N-acylneuraminate-9-phosphatase (Nanp) in Mus musculus [Q9CPT3]

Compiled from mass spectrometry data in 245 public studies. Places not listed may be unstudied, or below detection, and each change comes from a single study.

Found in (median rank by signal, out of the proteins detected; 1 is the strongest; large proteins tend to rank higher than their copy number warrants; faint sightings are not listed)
* proximal colon	no. 940 of 5900 (1 study)
* distal colon	no. 1100 of 6000 (1 study)
* spinal cord stem cell cultures	no. 1700 of 7700 (1 study)
* reticulocytes	no. 1000 of 2000 (1 study)
* fetal liver HSPCs	no. 1400 of 3800 (1 study)
* ileum	no. 1800 of 6100 (1 study)
* lens fiber cells	no. 1300 of 2300 (1 study)
* Hepa 1-6 cells	no. 2200 of 6100 (2 studies, 720 to 3800)
* posterior presomitic mesoderm	no. 2500 of 7400 (1 study)
* pancreas	no. 2700 of 7400 (2 studies, 1700 to 3800)
* small cell lung cancer cells	no. 2500 of 5700 (1 study)
* diaphragm	no. 2600 of 6100 (1 study)
* cortex	no. 2800 of 6700 (1 study)
* pancreatic cancer organoids	no. 2400 of 5100 (1 study)
* muscle	no. 2000 of 3500 (1 study)
* hippocampus	no. 2800 of 6700 (12 studies, middle half 2500 to 3800)
* somites	no. 3000 of 7500 (1 study)
* anterior presomitic mesoderm	no. 3000 of 7500 (1 study)
* Th17 cells	no. 2700 of 6000 (1 study)
* colon	no. 3200 of 8200 (4 studies, 990 to 5700)
* Th2 cells	no. 3100 of 7200 (2 studies, 2100 to 4100)
* nucleus accumbens	no. 2700 of 5400 (1 study)
* cerebral cortex	no. 3000 of 6800 (7 studies, 2000 to 4100)
* hematopoietic progenitor cells	no. 3000 of 6600 (1 study)
* embryonic stem cells	no. 2800 of 5600 (11 studies, middle half 2400 to 3300)
* retina	no. 3200 of 7300 (3 studies, 3100 to 3600)
* C2C12 myotubes	no. 2300 of 3700 (2 studies, 2100 to 2500)
* retinal progenitor cells	no. 2600 of 4700 (1 study)
* thalamus	no. 3600 of 8800 (1 study)
* pluripotent stem cells	no. 3200 of 7000 (1 study)
* LLC cells	no. 2800 of 5500 (1 study)
* preMegE bone marrow progenitors	no. 2500 of 4200 (1 study)
* lung	no. 2800 of 5100 (4 studies, 2200 to 4300)
* blood progenitor cells	no. 3600 of 8300 (1 study)
* B16 cells	no. 3000 of 5600 (1 study)
* activated splenocytes	no. 2900 of 5000 (1 study)
* spleen	no. 3400 of 7000 (10 studies, middle half 2600 to 4200)
* hepatocytes	no. 3000 of 5400 (2 studies, 2200 to 3800)
* hippocampal neurons	no. 3600 of 8000 (1 study)
* midbrain	no. 2900 of 5100 (1 study)
* iKras PDAC cells	no. 2900 of 5100 (1 study)
* hypothalamus	no. 3200 of 6200 (4 studies, 2200 to 3800)
* mini-oocytes	no. 3200 of 6000 (1 study)
* bone marrow inflammatory monocytes	no. 3400 of 6700 (1 study)
* BV-2 cells	no. 3200 of 6200 (3 studies, 2600 to 4000)
* neuroblastoma tumor	no. 3800 of 8200 (2 studies, 2600 to 4900)
* bone marrow	no. 3600 of 7600 (2 studies, 3300 to 4000)
* thymus	no. 3200 of 5800 (2 studies, 2100 to 4300)
* spermatogonia	no. 3200 of 5900 (2 studies, 1500 to 4900)
* head	no. 3200 of 5800 (1 study)
* cerebellum	no. 3300 of 6300 (4 studies, 3000 to 4500)
* B cells	no. 3500 of 7000 (2 studies, 2900 to 4200)
* Ba/F3 cells	no. 3200 of 5700 (1 study)
* preCFU-E bone marrow progenitors	no. 2800 of 4400 (1 study)
* primary neurons	no. 4100 of 9200 (1 study)
* CD4+ T cells	no. 3500 of 6600 (6 studies, 2600 to 5000)
* liver	no. 3100 of 5400 (45 studies, middle half 2500 to 3400)
* pelvis	no. 3300 of 6100 (1 study)
* B16-F10 cells	no. 3700 of 7400 (1 study)
* striatum	no. 3600 of 7200 (4 studies, 2200 to 4800)
* prefrontal cortex	no. 3200 of 5600 (4 studies, 2900 to 4100)
* mammary xenograft tumor (Homo sapiens with Mus musculus)	no. 3900 of 8100 (1 study)
* T-cell blasts	no. 2800 of 4100 (1 study)
* T cells	no. 3600 of 6800 (2 studies, 3000 to 4200)
* brain	no. 3500 of 6000 (22 studies, middle half 2500 to 4000)
* preosteoclasts	no. 3400 of 5600 (1 study)
* CD8+ T cells	no. 3800 of 6900 (8 studies, middle half 3200 to 4000)
* gastric epithelial cells	no. 3000 of 4400 (1 study)
* forearm bone	no. 3600 of 6400 (1 study)
* femur	no. 3600 of 6200 (1 study)
* tenocytes	no. 3600 of 6200 (1 study)
* embryonic fibroblasts	no. 3700 of 6800 (10 studies, middle half 3300 to 4800)
* testis	no. 4400 of 9600 (2 studies, 3700 to 5200)
* small intestine	no. 3800 of 6900 (1 study)
* cortical cultures	no. 3000 of 4200 (1 study)
* pancreatic epithelial cells	no. 3300 of 5400 (1 study)
* CGR8 cells	no. 3500 of 6000 (1 study)
* embryo head	no. 4000 of 7400 (1 study)
* splenic red pulp macrophages	no. 3700 of 6400 (1 study)
* intestinal epithelial cells	no. 4000 of 7300 (1 study)
* IMG microglial cells	no. 4100 of 7700 (2 studies, 3600 to 4600)
* Hoxb8 progenitor cells	no. 3300 of 4800 (1 study)
* neocortex	no. 3400 of 5100 (1 study)
* immortalized macrophages	no. 3400 of 4900 (1 study)
* MutuDC cells	no. 3900 of 6400 (1 study)
* blood myeloid cells	no. 3800 of 6000 (1 study)
* NIH-3T3 cells	no. 4100 of 6800 (1 study)
* colon epithelial cells	no. 4400 of 7700 (1 study)
* embryonic cerebral cortex	no. 3900 of 6200 (2 studies, 3200 to 4600)
* C2C12 cells	no. 4300 of 7200 (1 study)
* immortalized bone marrow-derived macrophages	no. 4000 of 6300 (1 study)
* activated B cells	no. 4500 of 7800 (2 studies, 4300 to 4700)
* bone marrow-derived macrophages	no. 4300 of 7100 (4 studies, 3000 to 5600)
* large intestine	no. 4400 of 7300 (1 study)
* cortical neurons	no. 4600 of 7700 (2 studies, 3800 to 5400)
* cultured microglia	no. 4400 of 7000 (1 study)
* cytotoxic T cells	no. 4300 of 6700 (2 studies, 4100 to 4500)
* lung fibroblasts	no. 4600 of 7100 (1 study)
* stomach	no. 4700 of 7400 (2 studies, 4700 to 4800)
* Neuro-2a cells	no. 4700 of 7200 (2 studies, 4300 to 5100)
* peritoneal macrophages	no. 4600 of 6800 (1 study)
* kidney	no. 4900 of 7400 (7 studies, 2000 to 5500)
* thoracic aorta	no. 5000 of 7900 (1 study)
* spermatocytes	no. 4700 of 7000 (1 study)
* spinal cord macrophages	no. 5300 of 8400 (1 study)
* lymph node T cells	no. 4800 of 7000 (1 study)
* pancreatic cancer cells	no. 4900 of 7100 (1 study)
* ovary	no. 5300 of 7900 (1 study)
* microglia	no. 5600 of 8500 (2 studies, 5100 to 6000)
* intestine	no. 5500 of 8000 (1 study)
* visceral adipose tissue	no. 5900 of 8700 (1 study)
* glomeruli	no. 6800 of 9700 (1 study)

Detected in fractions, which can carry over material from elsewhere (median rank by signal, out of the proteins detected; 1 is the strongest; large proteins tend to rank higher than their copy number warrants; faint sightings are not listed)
* bone marrow, cytoplasm	no. 2300 of 8000 (1 study)

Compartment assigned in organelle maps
* cytoplasm	liver

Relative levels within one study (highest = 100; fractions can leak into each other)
* BV-2 cells 100, cultured microglia 26, microglia 18

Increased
* mouse embryonic stem cell-derived gastruloids | 96 h vs 0 h | 1.8x (n=3)
* mouse embryonic stem cell-derived gastruloids | 120 h vs 0 h | 2.1x (n=3)
* immortalized mouse macrophages (wild type) | LPS (6 h) vs untreated | 1.8x (n=3)
* mouse kidney medullary (KM) cells | ethanol vs untreated, in wild-type cells | quantified only in WT EtOH (n=3)
* distant normal liver tissue of mice with hepatocellular carcinoma | HCC recurrence vs no recurrence | 1.7x (n=7)
* allograft tumors of mouse melanoma cells grown in C57BL/6 mice | Ndufs4 knockout vs non-targeting control | 1.4x (n=4)

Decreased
* primary B cells from mouse lymph nodes, activated in culture | LPS + IL-4 stimulation vs naive | 2.2x (n=3)
* CD19+ B cells sorted from lymph nodes of adult C57BL/6 mice | LPS and IL-4 (24 h) vs naive | 1.8x (n=3)
* B cells purified from lymph nodes of adult C57BL/6 mice | anti-CD40 (40 h) vs naive | 1.8x (n=3)
* B cells purified from lymph nodes of adult C57BL/6 mice | anti-IgM + anti-CD40 (40 h) vs naive | 1.8x (n=3)
* B cells purified from lymph nodes of adult C57BL/6 mice | anti-IgM + anti-CD40 + IL-4 (40 h) vs naive | 1.7x (n=3)
* primary CD4+ T cells from mice transduced with an empty vector | CD3/CD28 activation for 24 h vs non-stimulated, empty vector | 1.5x (n=4)
* primary CD4+ T cells from mice transduced with an empty vector | CD3/CD28 activation for 48 h vs non-stimulated, empty vector | 1.8x (n=4)
* EpCAM+ colonic epithelial cells sorted from distal colon of C57BL/6 mice | wild-type C. rodentium-attached cells (6 dpi) vs uninfected | 1.5x (n=3)
* EpCAM+ colonic epithelial cells sorted from distal colon of C57BL/6 mice | CRM12 C. rodentium-attached cells (6 dpi) vs uninfected | 1.5x (n=3)
* mouse embryonic fibroblasts and early iPSC colonies during reprogramming with Yamanaka factors | CYLD-deficient vs wild-type, day 3 of reprogramming | 3.8x (n=3)
* mouse embryonic fibroblasts and early iPSC colonies during reprogramming with Yamanaka factors | CYLD-deficient vs wild-type, day 4 of reprogramming | 2.9x (n=3)
* mouse embryonic stem cells (E14TG2a) differentiated towards epiblast-like cells | 72 h of epiblast-like cell induction vs untreated | 1.5x (n=4)
* mouse E14Tg2a embryonic stem cells | epiblast-like stem cells (72 h) vs 2iL ground state | 2.1x (n=3)
* mouse E14Tg2a embryonic stem cells | 2iL to serum/LIF for 3 days vs 2iL | 1.7x (n=3)
* mouse E14Tg2a embryonic stem cells | 2iL to serum/LIF for 7 days vs 2iL | quantified only in 2iL ground state (n=3)
* mouse embryonic stem cell-derived gastruloids | 72 h vs 0 h | 1.5x (n=3)
* mouse Hepa1-6 hepatoma cells | 6-AN/Cys@ZIF-8 (24 h) vs untreated | 1.6x (n=4)
* kidney of adult male C57Bl6 mice | 30% caloric restriction vs ad libitum feeding, both with vehicle | quantified only in ad libitum (n=5)
* livers of adult female mice after 24 h fasting | hepatocyte Tsc1 knockout with RagA GTP vs wild type | 1.6x (n=4)
* liver of mice | liver-specific Lonp1 knockout vs wild type | 1.8x (n=3)
* neocortex lysate of CD-1 mice | E15.5 vs E14 | 1.6x (n=3)
* sorted male germ cells from mouse testis | zygotene vs leptotene spermatocytes | 4.1x (n=3)
* spleen of C57BL/6J mice | 4 weeks vs 1 week of age | 1.7x (n=10)

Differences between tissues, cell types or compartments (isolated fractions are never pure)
* Mus musculus | dorsal spinal cord vs dorsal root ganglia | 2.3x higher (n=6)
* Mus musculus nuclear extract | kidney vs liver, ZT7 | 1.7x lower (n=3)
* Mus musculus nuclear extract | lung vs liver, ZT7 | 3.7x lower (n=3)
* Mus musculus nuclear extract | lung vs liver, ZT10 | 4.3x lower (n=3)
* Mus musculus | pDC vs cDC2 | 10x lower (n=4)
* Mus musculus T-cell blasts | TIS vs parental cell lysate | 2.6x higher (n=3)